# NCU08957 DUF3824 domain-containing protein, Neurospora crassa

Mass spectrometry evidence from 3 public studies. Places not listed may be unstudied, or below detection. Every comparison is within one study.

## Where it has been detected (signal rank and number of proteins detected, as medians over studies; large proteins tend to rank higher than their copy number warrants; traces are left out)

* mycelium [no. 360 of 3600 (1 study)]
* conidia [no. 1100 of 3600 (1 study)]
* cultured cells [no. 1400 of 3200 (2 studies, 1100 to 1700)]